RPS15D, Small ribosomal subunit protein uS19x, Arabidopsis thaliana [Q9FY64]

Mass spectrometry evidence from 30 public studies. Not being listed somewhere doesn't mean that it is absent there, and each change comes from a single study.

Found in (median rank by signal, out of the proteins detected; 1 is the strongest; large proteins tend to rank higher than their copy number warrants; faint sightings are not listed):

* dry seed; no. 140 of 2800 (1 study)
* embryo; no. 260 of 1900 (1 study)
* whole plant; no. 460 of 4500 (2 studies, 450 to 470)
* seedling; no. 640 of 4600 (6 studies, 430 to 1600)
* leaf; no. 460 of 2200 (6 studies, 170 to 1800)
* seedling (Arabidopsis thaliana with Actinacidiphila bryophytorum); no. 480 of 2400 (1 study)
* seedling (Arabidopsis thaliana with Actinacidiphila cocklensis); no. 500 of 2400 (1 study)
* cultured cells; no. 830 of 4700 (2 studies, 640 to 1000)
* root; no. 1300 of 6600 (5 studies, 300 to 2200)
* rosette; no. 1300 of 4600 (2 studies, 270 to 2200)
* seed; no. 720 of 1400 (1 study)
* cell suspension culture; no. 1300 of 4800 (1 study)
* shoot; no. 1500 of 5200 (4 studies, 530 to 2500)

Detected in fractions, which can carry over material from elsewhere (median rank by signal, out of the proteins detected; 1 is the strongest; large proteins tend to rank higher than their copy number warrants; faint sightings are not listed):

* leaf, endogenous peptides; no. 38 of 180 (1 study)
* leaf, cell wall; no. 360 of 2300 (1 study)

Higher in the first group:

* seeds of Arabidopsis thaliana Col-0 | 26 h vs 6 h after imbibition | 4.1× (n=3)
* seeds of Arabidopsis thaliana Col-0 | 72 h vs 48 h after imbibition | 2× (n=3)

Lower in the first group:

* Arabidopsis thaliana plants | carbon starvation vs control with carbon, in atg5 knockout | 1.6× (n=4)